== Glyceraldehyde-3-phosphate dehydrogenase (CNAG_06699), Cryptococcus neoformans [J9VRH1] ==

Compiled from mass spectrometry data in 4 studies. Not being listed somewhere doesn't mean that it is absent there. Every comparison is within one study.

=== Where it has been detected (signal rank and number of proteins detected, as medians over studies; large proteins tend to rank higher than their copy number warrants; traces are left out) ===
- cultured cells [rank 19 of 2700 (3 studies, 8 to 20)]

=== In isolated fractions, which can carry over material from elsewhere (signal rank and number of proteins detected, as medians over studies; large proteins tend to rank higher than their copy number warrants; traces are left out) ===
- cultured cells, cytoplasm [rank 6 of 820 (1 study)]

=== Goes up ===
- DMEM at 37°C and 5% CO2 vs YPD at 30°C, wild type, in Cryptococcus neoformans KN99 cells: 1.7x (n=4)